Caenorhabditis elegans Protein-tyrosine-phosphatase (CELE_Y41D4A.5) [Q95Y26]

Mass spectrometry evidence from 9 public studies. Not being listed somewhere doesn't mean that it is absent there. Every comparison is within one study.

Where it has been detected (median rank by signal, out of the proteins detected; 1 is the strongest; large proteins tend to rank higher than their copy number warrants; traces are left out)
* young adult: no. 1300 of 5400 (1 study)
* whole animal: no. 1400 of 2200 (1 study)
* larva: no. 1800 of 3300 (1 study)
* whole body: no. 2300 of 5100 (3 studies, 1700 to 2900)
* whole organism: no. 2200 of 4100 (2 studies, 2200 to 2300)
* dauer larva: no. 2000 of 3100 (1 study)

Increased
* added Sip1 vs no added chaperone, in insoluble fraction of lysate from non-synchronized hsp-17 deletion Caenorhabditis elegans heated at 37 °C: 2.4x (n=4)

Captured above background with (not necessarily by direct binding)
* Sip1 pull-down vs pre-immune serum control, at 37 °C, in antiserum co-immunoprecipitations from lysate of mixed-stage Caenorhabditis elegans worms: 3.1x (n=3)
* Hsp16.2 pull-down vs pre-immune serum control, at 37 °C, in antiserum co-immunoprecipitations from lysate of mixed-stage Caenorhabditis elegans worms: 3.1x (n=3)